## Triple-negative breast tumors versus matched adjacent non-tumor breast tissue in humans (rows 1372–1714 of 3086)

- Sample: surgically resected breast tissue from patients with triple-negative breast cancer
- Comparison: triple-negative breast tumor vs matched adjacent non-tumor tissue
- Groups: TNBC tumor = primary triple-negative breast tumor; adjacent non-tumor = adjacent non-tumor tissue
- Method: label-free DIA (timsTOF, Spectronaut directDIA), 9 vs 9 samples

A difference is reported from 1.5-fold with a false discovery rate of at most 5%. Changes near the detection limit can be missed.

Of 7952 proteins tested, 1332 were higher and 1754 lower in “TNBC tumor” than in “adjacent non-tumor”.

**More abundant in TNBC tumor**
symbol	name	fold_change	q
KHDRBS1	KH domain-containing, RNA-binding, signal transduction-associated protein 1	1.8-fold	8e-05
USP8	Ubiquitin carboxyl-terminal hydrolase 8	1.8-fold	0.0007
DDX50	ATP-dependent RNA helicase DDX50	1.8-fold	0.0001
RFC2	Replication factor C subunit 2	1.8-fold	0.003
ZFR	Zinc finger RNA-binding protein	1.8-fold	0.001
DRG1	Developmentally-regulated GTP-binding protein 1	1.8-fold	0.0003
APP	Amyloid-beta precursor protein	1.8-fold	0.007
MRPL3	Large ribosomal subunit protein uL3m	1.8-fold	0.03
TRIP4	Activating signal cointegrator 1	1.8-fold	0.002
NELFCD	Negative elongation factor C/D	1.8-fold	0.0005
ERP29	Endoplasmic reticulum resident protein 29	1.8-fold	0.0002
YTHDF3	YTH domain-containing family protein 3	1.8-fold	0.0003
DNAJC10	DnaJ homolog subfamily C member 10	1.8-fold	0.0003
NOP2	28S rRNA (cytosine(4447)-C(5))-methyltransferase	1.8-fold	0.0007
DUSP23	Dual specificity protein phosphatase 23	1.8-fold	0.0002
ZBED1	E3 SUMO-protein ligase ZBED1	1.8-fold	0.02
HDAC2	Histone deacetylase 2	1.8-fold	0.0002
PYCARD	Apoptosis-associated speck-like protein containing a CARD	1.8-fold	0.01
PAFAH1B3	Platelet-activating factor acetylhydrolase IB subunit alpha1	1.8-fold	8e-05
AGPS	Alkyldihydroxyacetonephosphate synthase, peroxisomal	1.8-fold	0.001
ABCF2	ATP-binding cassette sub-family F member 2	1.8-fold	0.0007
COG4	Conserved oligomeric Golgi complex subunit 4	1.8-fold	0.0008
PRPF38B	Pre-mRNA-splicing factor 38B	1.8-fold	0.007
ME2	NAD-dependent malic enzyme, mitochondrial	1.8-fold	0.0003
MRPS35	Small ribosomal subunit protein mS35	1.8-fold	0.0002
MRPL34	Large ribosomal subunit protein bL34m	1.8-fold	0.002
CHST14	Carbohydrate sulfotransferase 14	1.8-fold	0.0006
ASAH1	Acid ceramidase	1.8-fold	0.003
RPS26	Small ribosomal subunit protein eS26	1.8-fold	0.003
PARP4	Protein mono-ADP-ribosyltransferase PARP4	1.8-fold	0.0005
FUBP3	Far upstream element-binding protein 3	1.8-fold	0.0002
PLCB2	1-phosphatidylinositol 4,5-bisphosphate phosphodiesterase beta-2	1.8-fold	0.006
EXOSC5	Exosome complex component RRP46	1.8-fold	0.003
PAPOLA	Poly(A) polymerase alpha	1.8-fold	0.004
ATP6V1C1	V-type proton ATPase subunit C 1	1.8-fold	4e-05
HGH1	Protein HGH1 homolog	1.8-fold	0.0003
POP1	Ribonucleases P/MRP protein subunit POP1	1.8-fold	0.03
CTSH	Pro-cathepsin H	1.8-fold	0.004
FIP1L1	Pre-mRNA 3'-end-processing factor FIP1	1.8-fold	0.01
GSTK1	Glutathione S-transferase kappa 1	1.8-fold	0.0003
CEP41	Centrosomal protein of 41 kDa	1.8-fold	0.01
DPAGT1	UDP-N-acetylglucosamine--dolichyl-phosphate N-acetylglucosaminephosphotransferase	1.8-fold	0.02
UAP1	UDP-N-acetylhexosamine pyrophosphorylase	1.8-fold	0.03
RRBP1	Ribosome-binding protein 1	1.8-fold	0.0002
GTF3C3	General transcription factor 3C polypeptide 3	1.8-fold	0.001
SYAP1	Synapse-associated protein 1	1.8-fold	0.007
GOLM1	Golgi membrane protein 1	1.8-fold	0.005
NHP2	H/ACA ribonucleoprotein complex subunit 2	1.8-fold	0.004
MRPL41	Large ribosomal subunit protein mL41	1.8-fold	0.0004
GDE1	Glycerophosphodiester phosphodiesterase 1	1.8-fold	0.04
ARFGEF1	Brefeldin A-inhibited guanine nucleotide-exchange protein 1	1.8-fold	0.0007
PPIB	Peptidyl-prolyl cis-trans isomerase B	1.8-fold	0.0002
FLII	Protein flightless-1 homolog	1.8-fold	0.004
MRPL58	Large ribosomal subunit protein mL62	1.8-fold	0.005
SCP2	Sterol carrier protein 2	1.8-fold	0.01
TRA2A	Transformer-2 protein homolog alpha	1.8-fold	0.0006
BPNT1	3'(2'),5'-bisphosphate nucleotidase 1	1.8-fold	0.0002
ATP13A1	Endoplasmic reticulum transmembrane helix translocase	1.8-fold	0.0005
DAPK1	Death-associated protein kinase 1	1.8-fold	0.03
YWHAH	14-3-3 protein eta	1.8-fold	0.0001
MCTS1	Malignant T-cell-amplified sequence 1	1.8-fold	0.0005
SLC35B2	Adenosine 3'-phospho 5'-phosphosulfate transporter 1	1.8-fold	0.001
NHERF1	Na(+)/H(+) exchange regulatory cofactor NHE-RF1	1.8-fold	0.002
INTS6	Integrator complex subunit 6	1.8-fold	0.004
CDKN2AIPNL	CDKN2AIP N-terminal-like protein	1.8-fold	0.04
PLEKHF2	Pleckstrin homology domain-containing family F member 2	1.8-fold	0.005
GALNS	N-acetylgalactosamine-6-sulfatase	1.8-fold	0.005
MIA2	Melanoma inhibitory activity protein 2	1.8-fold	0.0006
RPL7A	Large ribosomal subunit protein eL8	1.8-fold	0.001
CHMP1B	Charged multivesicular body protein 1b	1.8-fold	0.02
RAB25	Ras-related protein Rab-25	1.8-fold	0.001
PEX1	Peroxisomal ATPase PEX1	1.8-fold	0.007
BCAP29	B-cell receptor-associated protein 29	1.8-fold	0.008
EEF1A1	Elongation factor 1-alpha 1	1.8-fold	0.0002
MVB12A	Multivesicular body subunit 12A	1.8-fold	0.004
UBE2E3/UBE2E2	Ubiquitin-conjugating enzyme E2 E3	1.8-fold	0.009
CUX1	Homeobox protein cut-like	1.8-fold	0.0008
SCCPDH	Saccharopine dehydrogenase-like oxidoreductase	1.8-fold	0.005
TSR1	Pre-rRNA-processing protein TSR1 homolog	1.8-fold	0.006
ALDH1L2	Mitochondrial 10-formyltetrahydrofolate dehydrogenase	1.8-fold	0.001
BAIAP2	BAR/IMD domain-containing adapter protein 2	1.8-fold	0.004
RPL26	Large ribosomal subunit protein uL24	1.8-fold	0.0006
PRKRA	Interferon-inducible double-stranded RNA-dependent protein kinase activator A	1.8-fold	0.002
XRN2	5'-3' exoribonuclease 2	1.8-fold	0.0005
MEAK7	MTOR-associated protein MEAK7	1.8-fold	0.005
DDX39B	Spliceosome RNA helicase DDX39B	1.8-fold	0.0001
B4DRS4	17S U2 SnRNP complex component HTATSF1	1.8-fold	0.004
PARN	Poly(A)-specific ribonuclease PARN	1.8-fold	0.007
RPS18	Small ribosomal subunit protein uS13	1.8-fold	0.0001
DDX49	Probable ATP-dependent RNA helicase DDX49	1.8-fold	0.01
TRIQK	Triple QxxK/R motif-containing protein	1.8-fold	0.007
NAA50	N-alpha-acetyltransferase 50	1.8-fold	0.002
CANT1	Soluble calcium-activated nucleotidase 1	1.8-fold	0.005
GOSR2	Golgi SNAP receptor complex member 2	1.8-fold	0.002
GCN1	Stalled ribosome sensor GCN1	1.8-fold	0.001
TJP3	Tight junction protein ZO-3	1.8-fold	0.001
NELFA	Negative elongation factor A	1.8-fold	0.002
ACP5	Tartrate-resistant acid phosphatase type 5	1.8-fold	0.01
CHMP3	Charged multivesicular body protein 3	1.8-fold	0.004
PDCD5	Programmed cell death protein 5	1.8-fold	0.01
FHL2	Four and a half LIM domains protein 2	1.8-fold	0.0003
CISD2	CDGSH iron-sulfur domain-containing protein 2	1.8-fold	0.0003
BCL3	B-cell lymphoma 3 protein	1.8-fold	0.004
GALNT1	Polypeptide N-acetylgalactosaminyltransferase 1	1.8-fold	0.007
B4DMI7	Endosome/lysosome-associated apoptosis and autophagy regulator 1	1.8-fold	0.006
CTDP1	RNA polymerase II subunit A C-terminal domain phosphatase	1.8-fold	0.001
SCYL1	N-terminal kinase-like protein	1.8-fold	0.0009
EIF4G2	Eukaryotic translation initiation factor 4 gamma 2	1.8-fold	0.0002
MRPL15	Large ribosomal subunit protein uL15m	1.8-fold	0.001
CNN3	Calponin-3	1.8-fold	0.002
RPL35	Large ribosomal subunit protein uL29	1.8-fold	0.009
RNF114	E3 ubiquitin-protein ligase RNF114	1.8-fold	0.001
GSKIP	GSK3B-interacting protein	1.8-fold	0.009
IDE	Insulin-degrading enzyme	1.8-fold	0.0006
GTF3C4	General transcription factor 3C polypeptide 4	1.8-fold	0.002
HNRNPK	Heterogeneous nuclear ribonucleoprotein K	1.8-fold	0.0003
GNL3	Guanine nucleotide-binding protein-like 3	1.8-fold	0.009
GON7	EKC/KEOPS complex subunit GON7	1.8-fold	0.03
CPD	Carboxypeptidase D	1.8-fold	0.001
HNRNPD	Heterogeneous nuclear ribonucleoprotein D	1.8-fold	0.001
TXNDC9	Thioredoxin domain-containing protein 9	1.8-fold	0.001
CPT2	Carnitine O-palmitoyltransferase 2, mitochondrial	1.8-fold	0.0009
LACTB2	Endoribonuclease LACTB2	1.8-fold	0.002
OSGEP	tRNA N6-adenosine threonylcarbamoyltransferase	1.8-fold	0.002
CCDC124	Coiled-coil domain-containing protein 124	1.8-fold	0.01
MTX1	Metaxin-1	1.8-fold	0.0005
TMED9	Transmembrane emp24 domain-containing protein 9	1.8-fold	0.0003
IPO7	Importin-7	1.8-fold	7e-05
PDE4DIP	Phosphodiesterase 4D interacting protein	1.8-fold	0.002
MPHOSPH8	M-phase phosphoprotein 8	1.8-fold	0.02
AAAS	Aladin	1.8-fold	0.006
SEC24C	Protein transport protein Sec24C	1.7-fold	0.0006
CAPRIN1	Caprin-1	1.7-fold	0.0002
XRCC1	DNA repair protein XRCC1	1.7-fold	0.01
RFC4	Replication factor C subunit 4	1.7-fold	0.0002
MRPS17	Small ribosomal subunit protein uS17m	1.7-fold	0.01
E7ENX8	ABC-type antigen peptide transporter	1.7-fold	0.01
SEC31A	Protein transport protein Sec31A	1.7-fold	0.0002
TLE3	TLE family member 3, transcriptional corepressor	1.7-fold	0.005
OGA	Protein O-GlcNAcase	1.7-fold	0.0001
PKM	Pyruvate kinase	1.7-fold	0.008
GMPS	GMP synthase [glutamine-hydrolyzing]	1.7-fold	0.0001
PLEKHF1	Pleckstrin homology domain-containing family F member 1	1.7-fold	0.002
ADNP	Activity-dependent neuroprotector homeobox protein	1.7-fold	0.02
PUS1	Pseudouridylate synthase 1 homolog	1.7-fold	0.007
RBM42	RNA-binding protein 42	1.7-fold	0.007
SNRPD2	Small nuclear ribonucleoprotein Sm D2	1.7-fold	0.0002
PPCS	Phosphopantothenate--cysteine ligase	1.7-fold	0.0003
RPL38	Large ribosomal subunit protein eL38	1.7-fold	0.0005
AP1G1	AP-1 complex subunit gamma-1	1.7-fold	0.0003
EXD2	Exonuclease 3'-5' domain-containing protein 2	1.7-fold	0.002
CHMP2A	Charged multivesicular body protein 2a	1.7-fold	0.005
CIB1	Calcium and integrin-binding protein 1	1.7-fold	0.001
PACS1	Phosphofurin acidic cluster sorting protein 1	1.7-fold	6e-05
PRPF31	U4/U6 small nuclear ribonucleoprotein Prp31	1.7-fold	0.0005
MRPS14	Small ribosomal subunit protein uS14m	1.7-fold	0.03
MARCHF5	E3 ubiquitin-protein ligase MARCHF5	1.7-fold	0.006
RPL23	Large ribosomal subunit protein uL14	1.7-fold	0.0008
TCAF1	TRPM8 channel-associated factor 1	1.7-fold	0.009
ZC3H7B	Zinc finger CCCH domain-containing protein 7B	1.7-fold	0.002
TBCA	Tubulin-specific chaperone A	1.7-fold	0.009
FLAD1	FAD synthase	1.7-fold	0.004
PKN1	Serine/threonine-protein kinase N1	1.7-fold	0.01
FAAH	Fatty-acid amide hydrolase 1	1.7-fold	0.001
SLC4A7	Anion exchange protein	1.7-fold	0.01
LACTB	Serine beta-lactamase-like protein LACTB, mitochondrial	1.7-fold	0.002
TOP2B	DNA topoisomerase 2-beta	1.7-fold	0.004
CNOT9	CCR4-NOT transcription complex subunit 9	1.7-fold	0.0001
LSM4	U6 snRNA-associated Sm-like protein LSm4	1.7-fold	0.009
RPS6KA1	Ribosomal protein S6 kinase alpha-1	1.7-fold	0.004
VAV2	Guanine nucleotide exchange factor VAV2	1.7-fold	0.02

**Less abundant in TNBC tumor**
id	protein	fold_change	q
A0A5C2GR82	IG c1852_heavy_IGHV3-23_IGHD2-21_IGHJ4	4-fold	3e-06
A0A5C2GB21	IGH c513_heavy__IGHV4-31_IGHD3-22_IGHJ4	4-fold	7e-05
ITGA2B	Integrin alpha-IIb	4-fold	6e-05
ITGA6	Integrin alpha-6	4-fold	0.0002
A0A5C2GKV5	IG c804_light_IGKV1-9_IGKJ5	4-fold	9e-05
A0A5C2GCB3	IGL c223_light_IGKV1-27_IGKJ4	4-fold	7e-05
NEFL	Neurofilament light polypeptide	4-fold	0.003
A0A5C2G6S4	IGL c27_light_IGLV3-21_IGLJ2	4-fold	3e-05
A0A5C2GMJ4	IG c340_heavy_IGHV3-15_IGHD3-9_IGHJ3	3.9-fold	0.0001
A0A5C2G713	IGL c3505_light_IGKV1-5_IGKJ2	3.9-fold	2e-05
AOX1	Aldehyde oxidase	3.9-fold	0.0002
RNASE2	Non-secretory ribonuclease	3.9-fold	0.002
A0A5C2G844	IGL c3937_light_IGKV1D-13_IGKJ4	3.9-fold	9e-06
CMA1	Chymase	3.9-fold	0.01
B4DPP8	cDNA FLJ53075, highly similar to Kininogen-1	3.9-fold	3e-06
ACSL1	Long-chain-fatty-acid--CoA ligase 1	3.9-fold	0.0001
A0A5C2GAI2	IGH + IGL c256_heavy_IGHV3-23_IGHD1-26_IGHJ6	3.9-fold	9e-06
DDR2	Discoidin domain-containing receptor 2	3.9-fold	0.0002
SERPIND1	Heparin cofactor 2	3.9-fold	6e-06
MAP2	Microtubule-associated protein 2	3.9-fold	0.03
PLPP3	Phospholipid phosphatase 3	3.9-fold	2e-05
A0A5C2GEJ3	IG c1203_heavy_IGHV3-23_IGHD5-12_IGHJ3	3.9-fold	4e-06
IGHG2	Immunoglobulin heavy constant gamma 2	3.9-fold	3e-06
DPP4	Dipeptidyl peptidase 4	3.9-fold	5e-06
TMEM135	Transmembrane protein 135	3.9-fold	0.001
A0A5C2FU92	IGL c551_light_IGLV3-25_IGLJ3	3.9-fold	5e-06
A0A5C2G755	IGL c3537_light_IGKV4-1_IGKJ4	3.9-fold	0.0003
A0A5C2GRN7	IG c1553_heavy_IGHV3-7_IGHD3-16_IGHJ5	3.9-fold	0.0001
A0A5C2G9H2	IGH + IGL c353_heavy_IGHV3-9_IGHD6-13_IGHJ4	3.9-fold	0.006
MKI67	Proliferation marker protein Ki-67	3.9-fold	0.007
A0A7S5EX40	IGH c1173_heavy_IGHV3-49_IGHD1-1_IGHJ6	3.9-fold	0.0001
CETP	Cholesteryl ester transfer protein	3.9-fold	3e-05
A0A5C2G5D3	IGH c199_heavy__IGHV1-24_IGHD3-10_IGHJ5	3.9-fold	2e-06
A0A7T0LNF5	Immunglobulin kappa chain variable region	3.9-fold	0.0001
A0A5C2GJ88	IG c62_light_IGKV1-5_IGKJ1	3.9-fold	3e-05
AKAP12	A-kinase anchor protein 12	3.8-fold	1e-05
A0A5C2GX14	IG c220_light_IGKV2D-29_IGKJ1	3.8-fold	3e-05
A0A7S5EVS2	IGH c3886_heavy_IGHV3-15_IGHD2-15_IGHJ4	3.8-fold	0.0003
RGCC	Regulator of cell cycle RGCC	3.8-fold	0.006
PALM	Paralemmin-1	3.8-fold	9e-05
A0A5C2G1N1	IGL c2366_light_IGKV3-20_IGKJ1	3.8-fold	2e-06
DKFZp686M0562	Uncharacterized protein DKFZp686M0562	3.8-fold	0.03
KANK3	KN motif and ankyrin repeat domain-containing protein 3	3.8-fold	0.0002
Q0KKI6	Immunoblobulin light chain	3.8-fold	2e-06
GALNT16	Polypeptide N-acetylgalactosaminyltransferase 16	3.8-fold	0.0008
A0A5C2GFP4	IG c623_heavy_IGHV3-30_IGHD3-16_IGHJ4	3.8-fold	2e-05
A0A5C2G9Q2	IGL c555_light_IGKV3-11_IGKJ4	3.8-fold	5e-06
GC	Vitamin D-binding protein	3.8-fold	1e-05
A0A5C2GGB8	IG c265_heavy_IGHV3-23_IGHD2-21_IGHJ6	3.8-fold	0.001
AFM	Afamin	3.8-fold	3e-06
PRNP	Major prion protein	3.8-fold	6e-06
A0A5C2GNZ0	IG c878_light_IGKV1-5_IGKJ2	3.8-fold	1e-05
CLMP	CXADR-like membrane protein	3.8-fold	0.0002
A0A7S5EYE4	IGH c3689_heavy_IGHV5-51_IGHD7-27_IGHJ2	3.8-fold	4e-06
PGM5	Phosphoglucomutase-like protein 5	3.8-fold	7e-06
IGFBP6	Insulin-like growth factor-binding protein 6	3.8-fold	0.003
A0A5C2GG16	IG c375_heavy_IGHV1-3_IGHD2-8_IGHJ4	3.8-fold	0.001
A0A5C2GE95	IGH + IGL c440_light_IGKV1D-39_IGKJ2	3.8-fold	0.0002
STX11	Syntaxin-11	3.8-fold	0.003
SNAP47	Synaptosomal-associated protein 47	3.8-fold	0.001
ROBO4	Roundabout homolog 4	3.8-fold	0.0003
CLC	Galectin-10	3.8-fold	0.002
C17orf58	UPF0450 protein C17orf58	3.8-fold	0.004
FOLR2	Folate receptor beta	3.8-fold	0.0002
FBXO17	F-box only protein 17	3.7-fold	0.004
A0A5C2FVC0	IGL c839_light_IGKV1-27_IGKJ3	3.7-fold	6e-06
A0A7S5C0F4	IGH c844_heavy_IGHV5-51_IGHD3-22_IGHJ4	3.7-fold	7e-05
BIN1	Myc box-dependent-interacting protein 1	3.7-fold	5e-06
A0A5C2GEC2	IGH + IGL c397_heavy_IGHV4-34_IGHD3-10_IGHJ6	3.7-fold	0.0004
CFHR4	Complement factor H-related protein 4	3.7-fold	0.0002
A0A5C2G9U7	IGH + IGL c610_heavy_IGHV3-23_IGHD6-6_IGHJ5	3.7-fold	4e-05
A0A5C2GFM6	IG c387_heavy_IGHV3-30_IGHD5-18_IGHJ4	3.7-fold	0.0002
PCP4	Calmodulin regulator protein PCP4	3.7-fold	0.03
A0A5C2FVQ4	IGL c1148_light_IGLV3-21_IGLJ2	3.7-fold	0.0001
A0A5C2G0W5	IGL c1117_light_IGKV3-11_IGKJ4	3.7-fold	1e-06
A0A5C2GTJ4	IG c877_light_IGKV3-20_IGKJ3	3.7-fold	3e-05
A0A5C2GMZ5	IG c855_heavy_IGHV3-23_IGHD1-26_IGHJ1	3.7-fold	6e-06
KCTD14	BTB/POZ domain-containing protein KCTD14	3.7-fold	0.04
A0A5C2GE72	IGH c301_heavy__IGHV4-39_IGHD3-3_IGHJ3	3.7-fold	0.0008
F6KPG5	Albumin	3.7-fold	2e-06
A0A5C2GPN8	IG c1158_heavy_IGHV3-48_IGHD7-27_IGHJ6	3.7-fold	0.0003
A0A5C2FWW6	IGL c1312_light_IGKV3-15_IGKJ2	3.7-fold	4e-06
A0A5C2GCQ4	IGH + IGL c468_light_IGLV3-25_IGLJ3	3.7-fold	0.001
A0A5C2FWI6	IGL c1014_light_IGKV3-15_IGKJ3	3.7-fold	7e-06
A0A5C2GJ76	IG c1212_heavy_IGHV5-51_IGHD4-23_IGHJ4	3.7-fold	0.0002
A0A5C2G287	IGL c3279_light_IGKV1D-13_IGKJ4	3.7-fold	0.003
ADGRL2	Adhesion G protein-coupled receptor L2	3.6-fold	0.0001
DNAJB9	DnaJ homolog subfamily B member 9	3.6-fold	6e-05
A0A5C2GLN6	IG c455_heavy_IGHV1-18_IGHD5-18_IGHJ2	3.6-fold	4e-06
CDKN2C	Cyclin-dependent kinase 4 inhibitor C	3.6-fold	2e-05
P0DOX5	Immunoglobulin gamma-1 heavy chain	3.6-fold	5e-06
A0A4P8J6L9	IgK_IGKV4-1	3.6-fold	0.0002
CGNL1	Cingulin-like protein 1	3.6-fold	0.0003
GSTA1/GSTA2	Glutathione S-transferase A1	3.6-fold	0.02
BPGM	Bisphosphoglycerate mutase	3.6-fold	3e-05
A0A5C2GNC4	IG c742_light_IGKV1-5_IGKJ1	3.6-fold	0.001
A0A7S5ETN5	IGH c796_heavy_IGHV3-48_IGHD1-14_IGHJ4	3.6-fold	1e-05
NRIP2	Nuclear receptor-interacting protein 2	3.6-fold	0.004
LAMA2	Laminin subunit alpha-2	3.6-fold	4e-05
A0A7S5BYT9	IGH c682_heavy_IGHV4-34_IGHD3-10_IGHJ6	3.6-fold	0.007
A0A7S5EV60	IGH c602_heavy_IGHV3-20_IGHD3-10_IGHJ3	3.6-fold	2e-06
A0A5C2GJP1	IG c488_heavy_IGHV3-49_IGHD3-10_IGHJ6	3.6-fold	9e-06
CLSTN3	Calsyntenin-3	3.6-fold	0.01
A0A5C2G7V8	IGH c468_heavy__IGHV4-39_IGHD5-24_IGHJ2	3.6-fold	0.0006
COL18A1	Collagen alpha-1(XVIII) chain	3.6-fold	9e-05
A0A5C2GM81	IG c466_heavy_IGHV4-59B_IGHD3-3_IGHJ6	3.6-fold	3e-05
CACNA2D1	Calcium voltage-gated channel auxiliary subunit alpha2delta 1	3.6-fold	2e-06
A0A7S5BZA6	IGH c1047_heavy_IGHV3-23_IGHD6-19_IGHJ4	3.6-fold	2e-06
APOC4	Apolipoprotein C-IV	3.6-fold	0.001
A0A5C2GXD7	IG c1267_heavy_IGHV1-69_IGHD3-9_IGHJ5	3.6-fold	0.0002
NEMP1	Nuclear envelope integral membrane protein 1	3.6-fold	0.003
GNAZ	Guanine nucleotide-binding protein G(z) subunit alpha	3.6-fold	0.003
KBTBD11	Kelch repeat and BTB domain-containing protein 11	3.6-fold	4e-05
APOA4	Apolipoprotein A-IV	3.6-fold	3e-06
COL4A2	Collagen alpha-2(IV) chain	3.5-fold	0.0002
A0A5C2G678	IGL c1903_light_IGLV3-27_IGLJ3	3.5-fold	2e-05
A0A5C2GJB9	IG c564_heavy_IGHV3-15_IGHD1-1_IGHJ5	3.5-fold	0.003
A0A5C2FXJ6	IGL c335_light_IGKV3-20_IGKJ2	3.5-fold	3e-05
A0A5C2GV41	IG c397_heavy_IGHV3-11_IGHD2-15_IGHJ6	3.5-fold	5e-05
FETUB	Fetuin-B	3.5-fold	6e-06
A0A5C2GE97	IGH c331_heavy__IGHV3-74_IGHD3-9_IGHJ4	3.5-fold	7e-06
TTR	Transthyretin	3.5-fold	2e-05
A0A5C2GST6	IG c1754_heavy_IGHV5-51_IGHD3-3_IGHJ6	3.5-fold	0.0009
CD99L2	CD99 antigen-like protein 2	3.5-fold	0.001
B3KWB5	cDNA FLJ42722 fis, clone BRAMY4000277, highly similar to Alpha-1B-glycoprotein	3.5-fold	0.009
ACADL	Long-chain specific acyl-CoA dehydrogenase, mitochondrial	3.5-fold	0.004
PI15	Peptidase inhibitor 15	3.5-fold	0.008
RRAS	Ras-related protein R-Ras	3.5-fold	3e-05
CRP	C-reactive protein	3.5-fold	0.0003
SDK1	Protein sidekick-1	3.5-fold	7e-05
TF	Serotransferrin	3.5-fold	4e-06
CD248	Endosialin	3.5-fold	5e-06
Q0ZCJ1	Immunglobulin heavy chain variable region	3.5-fold	0.0002
ADGRA2	Adhesion G protein-coupled receptor A2	3.5-fold	2e-06
A0A7S5C5N4	IGH c4137_heavy_IGHV5-51_IGHD5-12_IGHJ4	3.5-fold	1e-05
A0A109PW50	IBM-B3 heavy chain variable region	3.5-fold	0.02
MBL2	Mannose-binding protein C	3.5-fold	0.0002
A0A1L2BU38	Anti-staphylococcal enterotoxin E heavy chain variable region	3.5-fold	9e-06
A0A5C2GE53	IGH + IGL c327_heavy_IGHV3-21_IGHD6-6_IGHJ2	3.5-fold	0.001
MAP4K2	Mitogen-activated protein kinase kinase kinase kinase 2	3.5-fold	0.009
A0A5C2GVY5	IG c727_heavy_IGHV3-30_IGHD5-12_IGHJ4	3.5-fold	0.002
A0A5C2GHS3	IG c721_light_IGKV1D-13_IGKJ2	3.5-fold	2e-06
CHM	Rab proteins geranylgeranyltransferase component A 1	3.5-fold	6e-05
PLAT	Tissue-type plasminogen activator	3.5-fold	0.0002
YBEY	Endoribonuclease YbeY	3.5-fold	0.01
ITGB4	Integrin beta-4	3.5-fold	0.0008
PECAM1	Platelet endothelial cell adhesion molecule	3.4-fold	3e-05
LGALS7	Galectin-7	3.4-fold	0.0002
LCAT	Phosphatidylcholine-sterol acyltransferase	3.4-fold	3e-06
B2R941	cDNA, FLJ94198, highly similar to Homo sapiens carboxypeptidase A3 (mast cell) (CPA3), mRNA	3.4-fold	0.005
A2MYC8	IGL c1318_light_IGLV9-49_IGLJ3	3.4-fold	9e-05
SPTBN1	Spectrin beta chain, non-erythrocytic 1	3.4-fold	5e-06
TESC	Calcineurin B homologous protein 3	3.4-fold	0.02
A0A5C2G826	IGH + IGL c26_heavy_IGHV3-9_IGHD3-22_IGHJ4	3.4-fold	0.0005
APOA1	Apolipoprotein A-I	3.4-fold	3e-06
A0A140VKF9	Enoyl-CoA hydratase domain-containing protein 3, mitochondrial	3.4-fold	0.0003
CHST15	Carbohydrate sulfotransferase 15	3.4-fold	0.02
FOLH1	Glutamate carboxypeptidase 2	3.4-fold	0.04
A0A5C2GC14	IGH + IGL c198_light_IGKV1D-39_IGKJ5	3.4-fold	0.005
A0A5C2GXT4	IG c520_light_IGKV3-11_IGKJ1	3.4-fold	0.0007
ACTA1	Actin alpha 1, skeletal muscle	3.4-fold	0.001
A0A5C2GKD9	IG c15_heavy_IGHV3-74_IGHD3-9_IGHJ4	3.4-fold	0.0005
GCOM1	DNA-directed RNA polymerase II subunit GRINL1A	3.4-fold	0.0004
VTN	Vitronectin	3.4-fold	0.001
APOL1	Apolipoprotein L1	3.4-fold	7e-06
C4BPB	C4b-binding protein beta chain	3.4-fold	7e-06
A0A5C2GN02	IG c1072_heavy_IGHV3-23_IGHD6-25_IGHJ1	3.4-fold	0.02
A0A5C2GL81	IG c325_heavy_IGHV5-51_IGHD5-24_IGHJ4	3.4-fold	0.0007
SLC7A6	Y+L amino acid transporter 2	3.4-fold	0.002
A0A5C2GL86	IG c86_heavy_IGHV5-51_IGHD3-16_IGHJ6	3.4-fold	2e-05
A0A5C2GHC2	IG c308_heavy_IGHV3-33_IGHD3-3_IGHJ4	3.4-fold	5e-05
INHBC	Inhibin beta C chain	3.4-fold	0.0002